CHLRE_12g486400v5 ((1 of 1) PTHR22957:SF26 - PROTEIN TBC-3, ISOFORM B) in Chlamydomonas reinhardtii

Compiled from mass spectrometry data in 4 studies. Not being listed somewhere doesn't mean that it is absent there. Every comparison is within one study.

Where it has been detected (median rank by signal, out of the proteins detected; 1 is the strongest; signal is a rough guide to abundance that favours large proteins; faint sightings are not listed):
  cultured cells	rank 3200 of 5300 (3 studies, 1600 to 3400)

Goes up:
  high light for 24 h vs normal light [Chlamydomonas reinhardtii cells grown photoautotrophically in TP medium (strains CC-124, CC-125 and CC-4375 IFT46::YFP)]: quantified only in high light (n=12)

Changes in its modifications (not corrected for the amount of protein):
  S37 phosphorylation (CHLRE_12g486400v5): high light for 24 h vs normal light [Chlamydomonas reinhardtii cells grown photoautotrophically in TP medium (strains CC-124, CC-125 and CC-4375 IFT46::YFP)]: 3× higher (n=12)